Title: Homo sapiens Q5K634 SCCA2/SCCA1 fusion protein isoform 1

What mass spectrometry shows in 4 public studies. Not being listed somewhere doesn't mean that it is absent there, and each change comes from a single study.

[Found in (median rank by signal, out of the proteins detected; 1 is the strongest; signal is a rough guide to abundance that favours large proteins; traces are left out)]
- organotypic epidermis  no. 100 of 6700 (1 study)
- vagina (microbial community with Homo sapiens)  no. 39 of 520 (1 study)

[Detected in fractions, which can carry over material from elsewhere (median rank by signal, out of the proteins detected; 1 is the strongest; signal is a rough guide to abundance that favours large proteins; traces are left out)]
- MCF10A cells, extracellular vesicles  no. 500 of 2100 (1 study)

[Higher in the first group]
- lesional vs normally looking skin of psoriasis patients — skin biopsies of human volunteers and psoriasis patients — 26× (n=5)